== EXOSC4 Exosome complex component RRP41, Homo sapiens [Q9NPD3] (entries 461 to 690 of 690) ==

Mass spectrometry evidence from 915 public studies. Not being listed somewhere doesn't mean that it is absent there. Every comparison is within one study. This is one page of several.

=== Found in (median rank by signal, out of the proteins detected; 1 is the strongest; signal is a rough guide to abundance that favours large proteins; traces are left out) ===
• midbrain organoids	no. 3500 of 6300 (1 study)
• NCI-H660 cells	no. 4300 of 9500 (1 study)
• bronchial epithelial cells (Homo sapiens with Severe acute respiratory syndrome coronavirus 2)	no. 3200 of 5400 (1 study)
• ovarian tumor	no. 4000 of 8100 (2 studies, 3400 to 4500)
• bronchial epithelial cells (Homo sapiens with Severe acute respiratory syndrome-related coronavirus)	no. 3200 of 5400 (1 study)
• KCNR cells	no. 4100 of 8700 (1 study)
• A549-hACE2 cells	no. 3600 of 6700 (1 study)
• pancreatic neuroendocrine neoplasm	no. 3700 of 7000 (1 study)
• RCC4 cells	no. 3500 of 6300 (1 study)
• stem cell-derived cerebral organoids	no. 3300 of 5600 (1 study)
• skin	no. 3200 of 5200 (3 studies, 2900 to 3500)
• NIH:OVCAR-3 cells	no. 3100 of 4900 (1 study)
• prostate cancer organoids	no. 3800 of 7100 (1 study)
• liver metastasis	no. 3800 of 7000 (1 study)
• endothelial cells	no. 3000 of 4300 (1 study)
• soleus muscle	no. 3400 of 5800 (1 study)
• liver	no. 3100 of 4600 (3 studies, 2300 to 3400)
• pericytes (Homo sapiens with Severe acute respiratory syndrome coronavirus 2)	no. 3600 of 6500 (1 study)
• iPSC-derived neuronal cells	no. 3900 of 7600 (1 study)
• MAST109 cells	no. 4200 of 8700 (1 study)
• iPSC-derived cardioids	no. 3100 of 4600 (1 study)
• low-grade serous ovarian carcinoma cell lines	no. 3300 of 5500 (1 study)
• transplanted colon organoids	no. 3100 of 4700 (1 study)
• organotypic epidermis	no. 3700 of 6700 (1 study)
• breast	no. 3700 of 6600 (2 studies, 3600 to 3800)
• brain	no. 3600 of 6300 (1 study)
• PNT1A cells	no. 3300 of 5300 (1 study)
• bone marrow mesenchymal stem cells	no. 3400 of 5500 (2 studies, 2600 to 4200)
• dental pulp stem cells	no. 3000 of 4400 (1 study)
• CD4+ CAR-T cells	no. 3300 of 5100 (1 study)
• exocrine pancreas parenchyma	no. 3500 of 5900 (1 study)
• peripheral blood AML blasts	no. 3400 of 5500 (1 study)
• OVSAHO cells	no. 3200 of 5000 (1 study)
• pericytes (Homo sapiens with Human immunodeficiency virus 1 with Severe acute respiratory syndrome coronavirus 2)	no. 3700 of 6500 (1 study)
• colon mucosa	no. 3200 of 4900 (1 study)
• Calu-3 cells (Homo sapiens with Severe acute respiratory syndrome coronavirus 2)	no. 4000 of 7400 (3 studies, 3000 to 4300)
• pancreas	no. 3400 of 5400 (2 studies, 2800 to 4000)
• VCaP cells	no. 3700 of 6300 (2 studies, 3400 to 4000)
• cancer-associated fibroblasts	no. 3900 of 6700 (2 studies, 3700 to 4100)
• left ventricle	no. 3900 of 6700 (2 studies, 3800 to 4000)
• Hs 578T cells	no. 3600 of 5600 (2 studies, 3500 to 3700)
• granulosa cells	no. 3400 of 5200 (2 studies, 2900 to 3900)
• osteosarcoma cells	no. 4000 of 7100 (1 study)
• giant cell tumor of bone cells	no. 4000 of 7000 (1 study)
• SW1990 cells	no. 4000 of 7000 (1 study)
• luminal progenitor cells	no. 3700 of 5800 (1 study)
• mammary xenograft tumor (Homo sapiens with Mus musculus)	no. 4400 of 8100 (1 study)
• DKFZ-BT66 cells	no. 3700 of 5700 (1 study)
• COR-L24 cells	no. 4500 of 8500 (1 study)
• mesangial cells	no. 4100 of 6800 (1 study)
• cerebral cortex	no. 3700 of 5500 (1 study)
• KBM-7 cells	no. 4300 of 7500 (1 study)
• pancreatic stroma	no. 3600 of 5300 (1 study)
• cultured adipocytes	no. 3900 of 6000 (1 study)
• kidney cortex	no. 3900 of 6200 (1 study)
• MCF7 and T47D cells	no. 4400 of 7400 (1 study)
• NCI-H1568 cells	no. 4300 of 7200 (1 study)
• thoracic aorta	no. 4200 of 6800 (1 study)
• KM12L4a cells	no. 3900 of 5600 (1 study)
• iPSC-derived neural cells	no. 4700 of 8300 (1 study)
• cancer cell lines	no. 4300 of 6900 (2 studies, 3900 to 4700)
• GP2d cells	no. 4100 of 6200 (1 study)
• THP-1 macrophages (Homo sapiens with Vaccinia virus)	no. 4400 of 7200 (1 study)
• ARPE-19 cells	no. 4200 of 6600 (2 studies, 2900 to 5600)
• cervical squamous cell carcinoma cells	no. 4200 of 6300 (1 study)
• germinal vesicle oocytes	no. 4100 of 6000 (1 study)
• K029A cells	no. 4300 of 6600 (1 study)
• liver spheroids	no. 4100 of 5900 (1 study)
• A549 cells (Homo sapiens with Simian adenovirus Y25 with Severe acute respiratory syndrome coronavirus 2)	no. 4300 of 6400 (1 study)
• HFFF-TERT fibroblasts (Homo sapiens with Vaccinia virus)	no. 4600 of 7200 (1 study)
• T-ALL cells	no. 4800 of 7500 (1 study)
• HFFF-TERT fibroblasts	no. 4600 of 7000 (1 study)
• foreskin fibroblasts	no. 4800 of 7200 (1 study)
• RC-K8 cells	no. 5000 of 7800 (1 study)
• LM2 cells	no. 4800 of 7400 (1 study)
• HFFF2 cells (Homo sapiens with Human betaherpesvirus 5)	no. 4700 of 6800 (1 study)
• A-498 cells	no. 4900 of 7400 (1 study)
• valve interstitial cells	no. 5200 of 7600 (1 study)
• HFFF-TERT fibroblasts (Homo sapiens with Human betaherpesvirus 5)	no. 5400 of 7800 (1 study)
• kidney tubular epithelial cells	no. 6200 of 9200 (1 study)

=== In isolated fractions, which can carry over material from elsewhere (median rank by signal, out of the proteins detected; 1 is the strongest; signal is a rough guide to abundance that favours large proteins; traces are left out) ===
• BEAS-2B cells, nucleus	no. 420 of 3600 (1 study)
• MDA-MB-231 cells, nucleus	no. 490 of 4600 (1 study)
• foreskin fibroblasts, nucleus	no. 490 of 4500 (1 study)
• MDA-MB-231 cells, membranes	no. 580 of 4300 (1 study)
• HEK293F cells, nucleus	no. 680 of 5100 (1 study)
• HEK293 cells, Sarkosyl-soluble fraction	no. 570 of 3300 (1 study)
• SU-DHL-5 cells, chromatin	no. 590 of 3400 (1 study)
• U2OS cells, chromatin	no. 660 of 3600 (2 studies, 610 to 700)
• A549 cells, nucleus	no. 450 of 1500 (1 study)
• HCT116 cells, nucleus	no. 860 of 4700 (1 study)
• Jurkat cells, nucleus	no. 550 of 1900 (1 study)
• Jurkat cells, extracellular vesicles	no. 790 of 3600 (1 study)
• HEK293 cells, chromatin	no. 910 of 4500 (1 study)
• SW480 cells, culture medium	no. 970 of 5100 (1 study)
• HEK293 cells, nucleoplasm	no. 880 of 4000 (1 study)
• KBM-7 cells, chromatin	no. 860 of 3200 (1 study)
• MDA-MB-231 cells, cytosol	no. 1100 of 4200 (1 study)
• RPE1 cells, chromatin	no. 1300 of 4600 (1 study)
• LS1034 cells, culture medium	no. 1400 of 5700 (1 study)
• IMR-90 cells, soluble fraction	no. 1800 of 7100 (1 study)

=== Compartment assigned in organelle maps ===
• nucleus	U2OS cells, NCI-H1568 cells, NCI-H1975 cells, NCI-H2009 cells, NCI-H727 cells, Flp-In 293 cells, liver, HEK293 cells, SGBS adipocytes, SGBS preadipocytes, THP-1 cells, iNeurons
• high-density nucleosol, including ribosome	HCC827 cells, MCF7 cells, NCI-H322 cells, U251 cells

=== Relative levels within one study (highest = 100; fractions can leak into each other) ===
• HCC1599 cells 100, HCC1937 cells 77, BT-549 cells 74, MDA-MB-231 cells 71, down to MDA-MB-468 cells 48
• SKM-1 cells 100, OCI-AML2 cells 85, KG-1a cells 85, KG-1 cells 80, down to ML-2 cells 40
• KYSE-270 cells 100, SU.86.86 cells 75, TT cells 39, COR-L24 cells 28
• induced pluripotent stem cells 100, iPSC-derived endothelial cells 26, HUVEC 21
• pelvis 100, vertebra 61, skull 48
• HuH-1 cells 100, PH5CH hepatocytes 92, HLE cells 88, HepG2 cells 85, down to SNU-387 cells 39
• K562 cells 100, SK-MEL-147 cells 93, BLM cells 77, A431 cells 66, down to MCF7 cells 45
• Panc 10.05 cells 100, MIA PaCa-2 cells 50, AsPC-1 cells 38, SW1990 cells 29, down to HPAC cells 11
• PH5CM-LTb1 cells 100, PH5CH-LTm cells 90, HuH-1 cells 77, PH5CH cells 70, down to SNU-387 cells 29
• A2780 cells 100, ES-2 cells 94, IGROV1 cells 88, JHOC-5 cells 66, down to CaOV3 cells 30
• fractions of MDA-MB-231 cells: small extracellular vesicles 100, large extracellular vesicles 65, blebbisomes 45, motile vesicles 23

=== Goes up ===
• PRDX6 knockdown vs control siRNA, in human A549 lung carcinoma cells: 1.6x (n=3)
• 48 h after BCR stimulation vs before stimulation, in primary chronic lymphocytic leukemia B cells from peripheral blood of patients, cultured ex vivo: 1.6x (n=6)
• Alzheimer's disease (Braak 4-6) vs non-demented controls (Braak 0-3), in frontal cortex tissue homogenates from human donors: 1.6x (n=30)
• HCMV infection (72 h) vs mock, in wild-type cells, in human HFF-1 foreskin fibroblasts: 1.5x (n=4)
• iPSC 201B7 vs parental dermal fibroblasts, in human induced pluripotent stem cells 201B7 vs human dermal fibroblasts HDF1388 in culture: 3.1x (n=3)
• JC polyomavirus infection (day 28) vs mock infection, in small extracellular vesicles from the supernatant of human iPSC-derived astrocytes: quantified only in JCPyV D28 (n=4)
• chronic BRAF-inhibitor resistant vs parental, both DMSO-treated, in human K029A melanoma cells: 1.6x (n=3)
• formalin-fixed paraffin-embedded vs fresh frozen preservation, in WHO grade I meningioma tumour tissue from patients: 1.9x (n=8)
• pancreatoblastoma vs acinar cell carcinoma, in formalin-fixed paraffin-embedded pancreas tissue from people: 2.2x (n=10)
• 48 h after enzymatic dissociation vs undissociated monolayer, in human induced pluripotent stem cell-derived retinal pigment epithelium monolayers: 1.3x (n=3)
• chronic vs acute stimulation at day 6, in in vitro stimulated primary human T cells: 2x (n=3)
• chronic vs acute stimulation at day 8, in in vitro stimulated primary human T cells: 3.2x (n=3)
• Semliki Forest virus infection vs mock, in human THP-1 cells: 1.6x (n=4)

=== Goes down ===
• osteogenic induction for 14 days vs growth medium (day 0), mock control cells, in human ASC/TERT1 adipose-derived mesenchymal stem cells carrying an empty vector: 1.6x (n=3)
• osteogenic induction for 14 days vs growth medium (day 0), control shRNA cells, in human ASC/TERT1 adipose-derived mesenchymal stem cells carrying a control shRNA vector: 1.6x (n=3)
• day 70 vs day 0 of differentiation, in human cerebral organoids derived from stem cells: 1.6x (n=4)
• day 120 vs day 0 of differentiation, in human cerebral organoids derived from stem cells: 1.7x (n=4)
• cortical organoids (IDMA medium) vs undifferentiated iPSCs, in 10-week cortical organoids differentiated from human induced pluripotent stem cells vs human induced pluripotent stem cells (UCLiOO017-A-1 line): 2x (n=3)
• cortical organoids (BrainPhys medium) vs undifferentiated iPSCs, in 10-week cortical organoids differentiated from human induced pluripotent stem cells vs human induced pluripotent stem cells (UCLiOO017-A-1 line): 2.4x (n=3)
• 14 days of differentiation (PBS) vs undifferentiated, in human neural stem cells differentiated in culture for 14 days vs human neural stem cells in culture: 1.6x (n=3)
• 60 days of differentiation vs undifferentiated stem cells, in human neocortex-derived neuroepithelial stem cell cultures: 1.7x (n=3)
• 90 days of differentiation vs undifferentiated stem cells, in human neocortex-derived neuroepithelial stem cell cultures: 1.7x (n=3)
• 120 days of differentiation vs undifferentiated stem cells, in human neocortex-derived neuroepithelial stem cell cultures: 2x (n=2)
• 5 µM FRB44 vs untreated, in patient-derived GNS166 glioma stem cells cultured as adherent neural stem cell cultures: 1.6x (n=4)
• heat shock followed by recovery vs control, in crude chromatin fraction of human HEK293 cells: 1.5x (n=3)
• day 12 of hepatogenic differentiation vs day 0 undifferentiated, in human induced pluripotent stem cells undergoing hepatogenic differentiation: 3.1x (n=4)
• serum-free substitute vs fetal bovine serum at seeding, 2 weeks culture, in 3D spheroids of primary human hepatocytes: quantified only in FBS week 2 (n=4)
• miR-940 overexpression vs control pre-miR transfection, in human HT-1080 fibrosarcoma cells: 2.4x (n=4)
• day 7 vs day 0 of differentiation, in human imBMEP-A immortalized bone marrow erythroid progenitor cells: 2.2x (n=8)
• replicative senescent vs proliferative, in NP-40-soluble fraction of human IMR90 lung fibroblasts: 1.6x (n=4)
• replicative senescent vs proliferative, in total lysate of human IMR90 lung fibroblasts: 1.6x (n=4)
• Inflachromene (5 days) vs untreated, in proliferative early-passage human IMR90 lung fibroblasts: 1.5x (n=3)
• induced hepatocytes vs iPSCs, both control, in induced hepatocytes differentiated from human iPSCs in culture vs human induced pluripotent stem cells: 1.9x (n=5)
• Ngn2-induced neurons (18 days) vs hiPSCs, in human hiPSC-derived Ngn2-induced neurons vs human hiPSCs: 2.5x (n=2)
• day 1 vs day 0 of neuronal differentiation, in H9 human embryonic stem cells differentiating into induced neurons by NGN2 induction: 1.5x (n=2)
• day 2 vs day 0 of neuronal differentiation, in H9 human embryonic stem cells differentiating into induced neurons by NGN2 induction: 1.6x (n=2)
• day 4 vs day 0 of neuronal differentiation, in H9 human embryonic stem cells differentiating into induced neurons by NGN2 induction: 1.4x (n=2)
• day 6 vs day 0 of neuronal differentiation, in H9 human embryonic stem cells differentiating into induced neurons by NGN2 induction: 1.5x (n=2); this study has 3 more such comparisons
• 9 days of differentiation vs undifferentiated iPSCs, in human iPSC-derived NGN2-induced glial-free excitatory neurons (igNeurons) differentiated from iPSCs: 4.7x (n=3)
• day 7 of neuronal induction vs undifferentiated iPSCs, in human iPSC-derived cells carrying doxycycline-inducible NGN2, cultured feeder-free: 2x (n=3)
• day 14 of neuronal induction vs undifferentiated iPSCs, in human iPSC-derived cells carrying doxycycline-inducible NGN2, cultured feeder-free: 2.7x (n=3)
• day 60 vs day 5 of maturation, wild type, in human iPSC-derived cardiomyocytes: 3.5x (n=3)
• iPSC-derived endothelial cells (day 21) vs undifferentiated iPSCs, in human iPSC-derived endothelial cells vs human induced pluripotent stem cells: 3.1x (n=3)
• day 17 of differentiation vs day 0, in human induced pluripotent stem cells differentiated into keratinocytes in culture: 2x (n=5)
• day 7 of neuronal differentiation vs undifferentiated iPSCs, in human KOLF2.1J iPSCs differentiated into neurons in culture: 1.5x (n=5)
• day 10 of neuronal differentiation vs undifferentiated iPSCs, in human KOLF2.1J iPSCs differentiated into neurons in culture: 2.1x (n=5)
• day 21 of neuronal differentiation vs undifferentiated iPSCs, in human KOLF2.1J iPSCs differentiated into neurons in culture: 1.8x (n=5)
• day 28 of neuronal differentiation vs undifferentiated iPSCs, in human KOLF2.1J iPSCs differentiated into neurons in culture: 2x (n=5)
• day 5 vs day 0 of doxycycline-induced NGN3 differentiation, in human NGN3-inducible iPSC-derived neurons (NGN3m line) differentiated in culture: 1.6x (n=3)
• day 13 of differentiation vs day 0 iPSCs, in human Ff-I01 iPSCs differentiated into hepatocyte-like cells in 2D culture: 1.4x (n=3)
• day 21 of differentiation vs day 0 iPSCs, in human Ff-I01 iPSCs differentiated into hepatocyte-like cells in 2D culture: 2x (n=3)
• apical-out suspension culture vs Matrigel culture, both in differentiation medium for 6 days, in human jejunal enteroids derived from adult stem cells: 52x (n=4)
• differentiation day 3 (72 h) vs proliferating myoblasts (day -1), in immortalized human KM155C25 skeletal muscle satellite cells: 1.4x (n=3)
• differentiation day 4 (96 h) vs proliferating myoblasts (day -1), in immortalized human KM155C25 skeletal muscle satellite cells: 1.4x (n=3)
• apalutamide-resistant vs parental, in human LNCaP prostate cancer cells grown as 3D organoids in matrix: 1.7x (n=4)
• 10 nM R1881 vs ethanol vehicle, in human LNCaP cells grown in charcoal-stripped serum medium: 2.3x (n=3)
• day 15 of differentiation vs day 0, wild type, in human LUHMES cells differentiated towards neurons in culture: 3.1x (n=3)
• classical Hodgkin lymphoma cells vs small lymphocytic lymphoma cells, in laser-microdissected cells from FFPE lymph node tissue of a patient with composite lymphoma: 2.1x (n=4, technical repeats)
• TGF-β1 (10 days) vs untreated, in human MCF10A cells: 1.3x (n=2)
• palbociclib (7 days) vs DMSO, in serum-containing medium, in human MDA-MB-231 breast cancer cells: 1.5x (n=2)
• palbociclib (7 days) vs DMSO, serum-free medium for the last 24 h, in human MDA-MB-231 breast cancer cells: 1.4x (n=3)
• radioresistant vs parental (radiosensitive), in human MDA-MB-231 triple-negative breast cancer cells: 1.8x (n=3)
• day 59 duct-like organoids vs day 13 pancreatic progenitors, in pancreatic cells differentiated in vitro from human embryonic stem cell line HUES8: 1.5x (n=3)
• PC3 prostate cancer cells vs benign RWPE-1 cells, both in MEM, in human PC3 prostate cancer cells vs human RWPE-1 benign prostate epithelial cells: 2.9x (n=3)
• day 3 vs day 0 of neuronal induction, 2D culture, in human ReNcell neural stem cells differentiated into neurons: 1.9x (n=2)
• day 8 vs day 0 of neuronal induction, 2D culture, in human ReNcell neural stem cells differentiated into neurons: 2.9x (n=2)
• day 18 vs day 0 of neuronal induction, 2D culture, in human ReNcell neural stem cells differentiated into neurons: 2.6x (n=2)
• day 3 vs day 0 of neuronal induction, 3D culture, in human ReNcell neural stem cells differentiated into neurons: 1.6x (n=2); this study has 2 more such comparisons
• palbociclib 6 days vs 2 days, in human RPE1 cells arrested in G1 with palbociclib: 1.5x (n=3)
• palbociclib alone (enlarged) vs palbociclib plus Torin1 for 6 days, in human RPE1 cells arrested in G1 with palbociclib: 1.4x (n=3)
• FT671 vs DMSO, undifferentiated, in human SH-SY5Y neuroblastoma cells: 1.6x (n=3)
• retinoic acid in 10% FBS for 6 days vs undifferentiated, in human SH-SY5Y neuroblastoma cells: 1.5x (n=3)
• retinoic acid in 3% FBS for 6 days vs undifferentiated, in human SH-SY5Y neuroblastoma cells: 1.6x (n=3)
• differentiation for 10 days vs undifferentiated, wild type, in human SH-SY5Y neuroblastoma cells: 1.7x (n=3)
• TNF plus cycloheximide (4 h) vs before treatment, in culture supernatant of human THP-1 cells: 1.8x (n=4)
• temozolomide for 6 days vs untreated, in human U251 glioblastoma cells under continuous temozolomide treatment: 1.8x (n=5)
• aging vs control, in human WI-38 fibroblast cells: 1.8x

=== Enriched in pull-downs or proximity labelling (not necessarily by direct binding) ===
• biotin labeling vs no biotin, both after bafilomycin A1 pretreatment, in streptavidin pull-downs from human cells expressing miniTurbo-OPTN-GFP: 6.6x (n=4)
• anti-FLAG (FLAG-TCF7L1) pull-down vs IgG control, in chromatin immunoprecipitates from doxycycline-induced human H9-TCF7L1 embryonic stem cells: quantified only in FLAG-TCF7L1 (n=3)
• RNase H digestion of 3' ETS of 45S rRNA vs no RNase H, in UV-crosslinked human HCT116 cells, RNA-crosslinked proteins released by targeted RNase H digestion: quantified only in 3'ETS digested (n=4)
• anti-IGF2BP3 pull-down vs control IgG, DMSO vehicle, in anti-IGF2BP3 or control IgG immunoprecipitates from human HCT116 cells: quantified only in IGF2BP3 DMSO (n=3)
• anti-IGF2BP3 pull-down vs control IgG, tunicamycin, in anti-IGF2BP3 or control IgG immunoprecipitates from human HCT116 cells: quantified only in IGF2BP3 tunicamycin (n=3)
• anti-IGF2BP3 pull-down with RNase wash vs control IgG, DMSO vehicle, in anti-IGF2BP3 or control IgG immunoprecipitates from human HCT116 cells: quantified only in IGF2BP3 DMSO RNase (n=3)
• UTP4-GFP pull-down vs control, in anti-GFP pull-downs from human HCT116 cells: 2.6x (n=3)
• G73,74A FUBI-eS30-StHA pull-down vs HASt-GFP pull-down, in StrepTactin pull-downs from human HEK293 Flp-In T-REx cells: quantified only in G73,74A mutant (n=3)
• full-length RNPS1-TurboID vs NLS-TurboID control, in streptavidin pull-downs of biotinylated proteins from human HEK293 Flp-In T-REx cells expressing FLAG-TurboID constructs: quantified only in RNPS1 full-length (n=4)
• EHMT2-BirA*Flag pull-down vs BirA*Flag alone, in streptavidin pull-downs from human HEK293 cells: 3.8x (n=3)
• GlcNAz labeling vs no GlcNAz, in GlcNAz click-chemistry pull-downs from human HEK293T cells: 4.4x (n=3)
• StrepII-GIGYF2 pull-down vs mock transfection beads, in StrepII pull-downs from human HEK293T cells: 3.7x (n=3)
• StrepII-GIGYF2 pull-down from spliceostatin A-treated cells vs mock transfection beads, in StrepII pull-downs from human HEK293T cells: 3.6x (n=3)
• G4PID pull-down vs miniTurbo alone, in streptavidin pull-downs from human HEK293T cells expressing miniTurbo: quantified only in G4PID (n=3)
• CEP70 CC1-2 fragment pull-down vs RAF1 control pull-down, in anti-FLAG pull-downs from human HEK293T cells transfected with N-terminal Strep-Flag-tagged constructs: 8.2x (n=6)
• FLAG-SpCas9 wild type pull-down vs FLAG empty vector, in anti-FLAG pull-downs from human HEK293T cells: 3.4x (n=3)
• FLAG-SpCas9 EAAE mutant pull-down vs FLAG empty vector, in anti-FLAG pull-downs from human HEK293T cells: 2.2x (n=2)
• K1 anti-dsRNA antibody pull-down vs control, after RNase T1 treatment, in anti-dsRNA antibody pull-downs from RNase T1-treated human HEK293T cell lysate: 9.4x (n=4)
• single-stranded DNA oligomer 035 pull-down vs beads only, in lysates of interferon-treated, differentiated HBV-replicating HepG2H1.3 cells, pulled down with streptavidin beads: quantified only in ssDNA 035 (n=4)
• anti-menin IP vs beads without antibody, in anti-menin immunoprecipitation from human Hs 578T cells: quantified only in Menin IP (n=3)
• BirA-KINDLIN3 vs wild type, both with biotin, in streptavidin pull-downs from human NB4 promyelocytic leukemia cells differentiated with ATRA for 7 days: quantified only in BirA-KINDLIN3 + biotin (n=3)
• anti-BOLL pull-down vs IgG control pull-down, in immunoprecipitates from oocyte-like cells differentiated from human H9 embryonic stem cells with BMP4 and BOLL overexpression: 6.2x (n=2)
• Flag-Tet2CD pull-down vs empty vector pull-down, in anti-FLAG pull-downs from human SW620 colon cancer cells: 2.6x (n=3, technical repeats)
• poly(I:C) vs poly(C), in nucleic acid affinity pull-downs from lysates of human THP-1 cells: 6.5x (n=4)
• TurboID-TAp53β pull-down vs TurboID alone, in streptavidin pull-downs from human U2OS Flp-In T-REx cells expressing TurboID fusions, induced with tetracycline for 24 h: 3.3x (n=3)

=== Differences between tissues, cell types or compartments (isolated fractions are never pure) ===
• immune-enriched vs tumor-enriched cellular neighborhood, in archival FFPE triple-negative breast cancer tissue, laser-microdissected cellular neighborhoods: 1.7x lower (n=4)
• nucleus vs cytosol, resting cells, in Homo sapiens CD4+ T cells: 1.7x higher (n=3)
• isolated cerebral vessels vs bulk cortical tissue, in cortical brain tissue of healthy adult humans: 2.6x higher (n=4)
• nucleus vs cytoplasm in mock-infected cells, in Homo sapiens cultured cells: 26x higher (n=4)
• embryonic stem cells vs foreskin fibroblasts, in Homo sapiens: quantified only in hESCs (n=3)
• nuclear vs cytoplasmic fraction, mock-infected, in Homo sapiens foreskin fibroblasts: 15x higher (n=3)
• nuclear fraction vs cytoplasmic fraction, in Homo sapiens HEK293F cells: 4.2x higher (n=4)
• microsomes vs cell lysate, in human HEK293T cells expressing cleavable epitope-tagged SEC61b: 1.4x higher (n=3)
• Huh-7 Lunet hepatoma cells vs HEK293 cells, in Homo sapiens: 1.6x lower (n=4)
• HUVECs vs iPSCs, in Homo sapiens: 3.7x lower (n=3)
• CD44-negative GLAST-negative oligodendrocyte-like cells vs CD44-positive GLAST-positive astrocyte-like cells, in sorted cells of the IDH1-mutant astrocytoma-derived line LGG275 after growth factor withdrawal: 1.8x higher (n=3)
• MoVes vs small EVs, in extracellular vesicles from human MDA-MB-231 breast cancer cells: 4.1x lower (n=3)
• RKO cells vs iPSCs, in Homo sapiens: 1.4x higher (n=3)
• skull vs pelvis, in Homo sapiens: 2.1x lower (n=15)

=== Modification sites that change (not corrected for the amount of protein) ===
• S240 phosphorylation (Q9NPD3): DYRK1A(WT)-SFB overexpression vs parental, in human RPE-1 retinal pigment epithelial cells: 1.7x lower (n=4)